## Bacteroides thetaiotaomicron BT_2167 (Tetracycline resistance protein TetQ) [Q8A5S1]

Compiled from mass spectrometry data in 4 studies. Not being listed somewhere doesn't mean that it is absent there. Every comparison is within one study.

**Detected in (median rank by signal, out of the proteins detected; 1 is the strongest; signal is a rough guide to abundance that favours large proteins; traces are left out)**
- cultured cells | #190 of 1900 (4 studies, 18 to 1000)
- cultured cells (Bacteroides thetaiotaomicron with Agathobacter rectalis) | #210 of 2000 (1 study)

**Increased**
- egg-white protein vs glucose as sole carbon source [Bacteroides thetaiotaomicron VPI-5482 cultures in minimal medium]: 12x (n=3)
- mucin vs glucose as sole carbon source [Bacteroides thetaiotaomicron VPI-5482 cultures in minimal medium]: 14x (n=3)
- soy protein vs glucose as sole carbon source [Bacteroides thetaiotaomicron VPI-5482 cultures in minimal medium]: 14x (n=3)
- yeast protein vs glucose as sole carbon source [Bacteroides thetaiotaomicron VPI-5482 cultures in minimal medium]: 12x (n=3)

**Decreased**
- BT1221 (G6PDH) deletion vs wild type [whole cells of Bacteroides thetaiotaomicron VPI-5482]: 1.5x (n=6)